## Srprb – Signal recognition particle receptor subunit beta in Mus musculus (entries 1 to 173 of 347)

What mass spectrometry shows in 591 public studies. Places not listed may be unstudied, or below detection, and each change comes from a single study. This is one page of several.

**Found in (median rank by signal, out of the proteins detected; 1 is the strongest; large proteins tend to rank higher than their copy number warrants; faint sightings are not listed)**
- Paneth cells (Mus musculus with Salmonella enterica): rank 300 of 4600 (1 study)
- pancreas: rank 320 of 4800 (4 studies, 170 to 380)
- Paneth cells: rank 330 of 4600 (1 study)
- MIN6 cells: rank 470 of 8300 (1 study)
- intestinal crypt (Paneth cell-enriched): rank 180 of 1000 (1 study)
- lacrimal gland: rank 240 of 1500 (1 study)
- RAW264.7 cells (Mus musculus with Streptococcus suis): rank 390 of 2800 (1 study)
- primary neurons: rank 760 of 9200 (1 study)
- B16-F10 cells: rank 720 of 7400 (1 study)
- IMG microglial cells: rank 750 of 7700 (2 studies, 710 to 790)
- Neuro-2a cells: rank 640 of 5200 (4 studies, 580 to 950)
- cancer-associated fibroblasts: rank 660 of 5500 (1 study)
- pancreatic islets: rank 710 of 5900 (5 studies, 520 to 1000)
- submandibular gland: rank 580 of 3900 (1 study)
- colon epithelium (Mus musculus with Citrobacter rodentium): rank 760 of 6300 (1 study)
- tenocytes: rank 810 of 6200 (1 study)
- hematopoietic progenitor cells: rank 850 of 6600 (1 study)
- liver-recruited macrophages: rank 750 of 4600 (1 study)
- E0771 cells: rank 870 of 6000 (1 study)
- KP-1 cells: rank 680 of 3600 (1 study)
- TtT/GF cells: rank 510 of 2000 (1 study)
- glomeruli: rank 1200 of 9700 (1 study)
- KPK cells: rank 720 of 3700 (1 study)
- spinal cord macrophages: rank 1100 of 8400 (1 study)
- immortalized macrophages: rank 730 of 3400 (2 studies, 360 to 1100)
- alveolar type 2 cells: rank 770 of 3700 (1 study)
- Th2 cells: rank 1100 of 7200 (2 studies, 400 to 1700)
- fibroblasts: rank 1000 of 6400 (2 studies, 950 to 1100)
- hepatocytes: rank 810 of 3900 (5 studies, 450 to 1500)
- round spermatids: rank 1000 of 6100 (2 studies, 950 to 1100)
- spermatogonia: rank 1000 of 5900 (2 studies, 850 to 1200)
- cardiac outflow tract: rank 1000 of 6200 (1 study)
- natural killer cells: rank 880 of 4600 (2 studies, 650 to 1100)
- blastocyst: rank 890 of 4300 (4 studies, 680 to 1200)
- LM3 cells: rank 1000 of 5800 (1 study)
- macrophages: rank 1000 of 5500 (2 studies, 820 to 1200)
- dorsal root ganglion: rank 1200 of 7900 (3 studies)
- primary hepatocytes: rank 1000 of 4900 (2 studies, 540 to 1500)
- spermatocytes: rank 1200 of 7000 (1 study)
- gastric epithelial cells: rank 980 of 4400 (1 study)
- CD4+ T cells: rank 1200 of 6100 (7 studies, 880 to 3300)
- NCU10K cells: rank 910 of 3600 (1 study)
- embryonic fibroblasts: rank 1100 of 4800 (26 studies, middle half 910 to 1500)
- cultured microglia: rank 1300 of 7000 (1 study)
- lymph node fibroblastic reticular cells: rank 810 of 2800 (1 study)
- Hoxb8-derived macrophages: rank 1100 of 5100 (2 studies, 1000 to 1200)
- cardiac endothelial cells: rank 720 of 2100 (1 study)
- colon epithelial cells: rank 1100 of 4700 (5 studies, 910 to 1500)
- bEnd.3 cells: rank 1200 of 5300 (2 studies, 1100 to 1300)
- calvarial osteoblasts: rank 1100 of 4800 (1 study)
- C2C12 cells: rank 1300 of 6100 (2 studies, 1000 to 1600)
- prostate: rank 920 of 3100 (2 studies, 810 to 1000)
- sperm: rank 1100 of 4200 (3 studies, 970 to 2400)
- lymph node T cells: rank 1400 of 7000 (1 study)
- spinal cord neural stem cells: rank 1200 of 5400 (1 study)
- neural stem cells: rank 1100 of 4000 (3 studies, 1000 to 1700)
- intestinal epithelial cells: rank 1400 of 7300 (1 study)
- sublingual gland: rank 1100 of 3900 (1 study)
- cytotoxic T cells: rank 1400 of 6600 (5 studies, 1000 to 1500)
- cardiomyocytes: rank 1300 of 5800 (2 studies, 1200 to 1500)
- T-cell blasts: rank 1100 of 4100 (1 study)
- C2C12 myotubes: rank 1100 of 3700 (4 studies, 330 to 1600)
- pericytes: rank 1200 of 5000 (1 study)
- osteoclasts: rank 1000 of 3400 (1 study)
- MutuDC cells: rank 1400 of 6400 (1 study)
- BV-2 cells: rank 1200 of 4300 (4 studies, 870 to 1700)
- testis: rank 1200 of 4800 (8 studies, middle half 1000 to 1400)
- muscle satellite cells: rank 920 of 2700 (1 study)
- pancreatic epithelial cells: rank 1300 of 5400 (1 study)
- MEF cells: rank 1300 of 5100 (1 study)
- naive CD8+ T cells: rank 1200 of 4700 (2 studies, 1100 to 1400)
- intestinal villus: rank 590 of 1000 (1 study)
- 1-cell embryo: rank 820 of 2000 (2 studies, 820 to 830)
- diaphragm: rank 1400 of 6100 (1 study)
- GT1-7 cells: rank 1100 of 3700 (1 study)
- full-grown oocytes: rank 1000 of 3200 (2 studies, 960 to 1100)
- ML-1 cells: rank 1600 of 7000 (1 study)
- Th17 cells: rank 1000 of 3100 (1 study)
- BMA3.1A7 cells: rank 1400 of 5500 (1 study)
- kidney abscess (Mus musculus with Staphylococcus aureus): rank 880 of 2100 (1 study)
- J774A.1 cells: rank 1500 of 5900 (1 study)
- pre-B cells: rank 1100 of 3100 (1 study)
- hepatoma cells: rank 1800 of 8600 (1 study)
- neural retina: rank 1500 of 6200 (2 studies, 1500 to 1600)
- tail tendon: rank 940 of 2300 (1 study)
- CLU177 cells: rank 1300 of 4100 (1 study)
- CD8+ T cells: rank 1600 of 6500 (14 studies, middle half 1000 to 2100)
- Pfa1 embryonic fibroblasts: rank 860 of 1900 (1 study)
- tibialis anterior muscle: rank 1100 of 3000 (1 study)
- mIMCD-3 cells: rank 1300 of 4700 (1 study)
- pulmonary artery smooth muscle cells: rank 930 of 2200 (1 study)
- pancreatic cancer organoids: rank 1400 of 5100 (1 study)
- immortalized bone marrow-derived macrophages: rank 1300 of 4300 (4 studies, 890 to 3100)
- heart left ventricle: rank 1300 of 4200 (3 studies, 1300 to 1900)
- liver: rank 1400 of 4800 (74 studies, middle half 1200 to 1600)
- ileum: rank 1600 of 6100 (1 study)
- Hoxb8 progenitor cells: rank 1400 of 4800 (1 study)
- NIH-3T3 cells: rank 1400 of 4900 (7 studies, 860 to 1800)
- primary myoblasts: rank 1400 of 5000 (2 studies, 760 to 2100)
- muscle: rank 1200 of 3500 (1 study)
- RAW264.7 cells: rank 1500 of 5100 (4 studies, 640 to 1700)
- hippocampal neurons: rank 1800 of 7300 (2 studies, 1600 to 1900)
- brain endothelial cells: rank 1400 of 4300 (5 studies, 1200 to 1500)
- MPC3 cells: rank 1000 of 2500 (1 study)
- lung adenocarcinoma cells: rank 1500 of 5500 (1 study)
- activated B cells: rank 1800 of 7800 (2 studies, 1800 to 1900)
- T cells: rank 1600 of 5700 (2 studies, 1300 to 1800)
- skin fibroblasts: rank 1500 of 5400 (1 study)
- spleen B cells: rank 1600 of 5900 (2 studies, 1600 to 1700)
- small intestine: rank 1600 of 6000 (2 studies, 1500 to 1700)
- embryonic cerebral cortex: rank 1700 of 6200 (2 studies, 1300 to 2000)
- Hepa 1-6 cells: rank 1700 of 6100 (2 studies, 1200 to 2200)
- skeletal muscle: rank 1300 of 3800 (9 studies, middle half 1200 to 1700)
- MII oocytes: rank 1500 of 5200 (3 studies, 680 to 1800)
- bone marrow pro/pre-B cells: rank 1400 of 4200 (1 study)
- small intestine epithelium: rank 1400 of 4200 (2 studies, 1100 to 1700)
- lung tumor: rank 1500 of 5000 (2 studies, 1400 to 1700)
- abscess interface (Mus musculus with Staphylococcus aureus): rank 1000 of 2200 (1 study)
- hepatocellular carcinoma tumor: rank 730 of 1100 (1 study)
- bone marrow-derived dendritic cells (Mus musculus with Murine coronavirus): rank 1100 of 2600 (1 study)
- paw skin: rank 1900 of 6900 (2 studies, 1400 to 2300)
- colon secretory progenitor cells: rank 750 of 1100 (1 study)
- podocytes: rank 1900 of 7400 (1 study)
- RIL-175 cells: rank 980 of 1900 (1 study)
- lung tumor-derived cells: rank 950 of 1800 (1 study)
- small cell lung cancer cells: rank 1700 of 5700 (1 study)
- spinal cord stem cell cultures: rank 1600 of 4900 (1 study)
- retina: rank 1400 of 3700 (14 studies, middle half 1100 to 1700)
- intestinal organoids: rank 1500 of 4600 (3 studies, 1200 to 1700)
- oocytes and preimplantation embryos: rank 1200 of 2600 (1 study)
- alveolar macrophages: rank 1400 of 4000 (1 study)
- metaphase II oocytes: rank 930 of 1600 (1 study)
- late 1-cell embryo: rank 1700 of 5200 (2 studies, 1500 to 1800)
- granulosa cells: rank 1300 of 3200 (1 study)
- proximal colon: rank 1800 of 5900 (1 study)
- bone marrow-derived dendritic cells: rank 1200 of 2900 (2 studies, 1100 to 1400)
- spleen: rank 1900 of 6600 (11 studies, middle half 1600 to 2500)
- Y1 cells: rank 1400 of 3400 (1 study)
- soleus muscle: rank 1600 of 4900 (4 studies, 1200 to 2000)
- kidney cortex: rank 990 of 1800 (1 study)
- thymus: rank 2100 of 7800 (3 studies, 1600 to 2200)
- colon: rank 1600 of 4400 (8 studies, middle half 1300 to 1900)
- Hoxb8-FL cells: rank 1200 of 2600 (1 study)
- 3T3-L1 adipocytes: rank 1300 of 3000 (1 study)
- lung: rank 1900 of 6000 (16 studies, middle half 1600 to 2400)
- microglia: rank 1800 of 6000 (9 studies, middle half 1300 to 2100)
- stomach: rank 2100 of 7700 (3 studies, 1900 to 2200)
- leukemia stem cells: rank 1900 of 6100 (2 studies, 1800 to 1900)
- bone marrow-derived macrophages: rank 1700 of 5100 (11 studies, middle half 1600 to 1900)
- inhibitory forebrain neurons: rank 1500 of 3800 (1 study)
- cortico-hippocampal neurons: rank 1500 of 3800 (1 study)
- γδT17 cells: rank 1900 of 6100 (1 study)
- jejunum: rank 1800 of 5400 (3 studies, 1600 to 1900)
- Ba/F3 cells: rank 1700 of 4900 (3 studies, 1600 to 2300)
- blood basophils: rank 1500 of 3700 (1 study)
- astrocytes: rank 2000 of 6800 (2 studies, 1300 to 2800)
- 2-cell embryo: rank 1100 of 1800 (2 studies, 970 to 1200)
- gonadal white adipocytes: rank 2200 of 7600 (1 study)
- Pfa1 cells: rank 1600 of 4100 (1 study)
- sciatic nerve: rank 2000 of 6700 (4 studies, 1400 to 2100)
- intestinal crypts: rank 1500 of 3800 (2 studies, 540 to 2500)
- CT26 cells: rank 1100 of 2100 (1 study)
- thoracic aorta: rank 2200 of 7900 (1 study)
- visceral adipose tissue: rank 2400 of 8700 (1 study)
- cerebral microvessels: rank 1200 of 2300 (1 study)
- marginal zone B cells: rank 1800 of 4900 (1 study)
- splenic marginal zone B cells: rank 1800 of 4900 (1 study)
- embryonic stem cells: rank 1800 of 5000 (23 studies, middle half 1500 to 2000)
- pancreatic cancer cells: rank 2200 of 7100 (1 study)
- left ventricle: rank 1800 of 4800 (3 studies, 510 to 2500)
- oocytes: rank 1600 of 3700 (3 studies, 1100 to 1700)
- brainstem: rank 1800 of 5000 (2 studies)
- colon absorptive progenitor cells: rank 1100 of 1600 (1 study)